Title: Caenorhabditis elegans cox-4 (Cytochrome c oxidase subunit 4) [Q9U329]

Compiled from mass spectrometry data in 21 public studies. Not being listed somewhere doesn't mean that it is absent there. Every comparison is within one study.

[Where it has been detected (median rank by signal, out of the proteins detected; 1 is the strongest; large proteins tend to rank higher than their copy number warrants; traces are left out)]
intestine | #280 of 2100 (1 study)
L4 larva | #300 of 1700 (1 study)
gonad | #380 of 2500 (1 study)
adult worm | #380 of 2100 (1 study)
whole organism | #680 of 4500 (5 studies, 320 to 990)
whole worm | #640 of 1400 (1 study)
young adult | #650 of 1100 (3 studies, 240 to 680)
whole animal | #1400 of 4700 (4 studies, 360 to 1500)

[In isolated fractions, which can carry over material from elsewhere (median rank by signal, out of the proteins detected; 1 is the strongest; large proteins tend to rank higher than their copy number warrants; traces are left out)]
whole animal, polysomes | #220 of 2900 (1 study)
whole-animal lysate, insoluble fraction | #280 of 2700 (1 study)
whole animal, insoluble fraction | #680 of 3900 (1 study)
whole-animal lysate, soluble fraction | #1100 of 4000 (1 study)

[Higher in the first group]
urolithin A vs untreated, in whole wild-type Caenorhabditis elegans nematodes: 1.9× (n=3)

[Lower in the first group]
added Sip1 vs no added chaperone, in soluble fraction of lysate from non-synchronized hsp-17 deletion Caenorhabditis elegans heated at 37 °C: 1.8× (n=4)
added Sip1 vs no added chaperone, in insoluble fraction of lysate from non-synchronized hsp-17 deletion Caenorhabditis elegans heated at 37 °C: 2.2× (n=4)

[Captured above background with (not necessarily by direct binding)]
anti-Lys48-linked polyubiquitin IP vs anti-FLAG control IP, in immunoprecipitates from wild-type Caenorhabditis elegans at day 5 of adulthood: quantified only in K48 polyUb IP (n=3)
ATG-18::GFP pull-down in wild-type vs N2 without GFP, in anti-GFP pull-downs from adult Caenorhabditis elegans: quantified only in ATG-18 wild-type (n=3)
ENDU-2::EGFP pull-down vs control pull-down, in anti-GFP immunoprecipitates from Caenorhabditis elegans animals: quantified only in ENDU-2 IP (n=2)

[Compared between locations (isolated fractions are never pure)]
gonad vs intestine, single-worm tissue, in Caenorhabditis elegans: 1.8× lower (n=6)
gonad vs intestine, tissue pooled from five worms, in Caenorhabditis elegans: 2.6× lower (n=4)
gonad vs intestine, in Caenorhabditis elegans: 3.2× lower (n=3)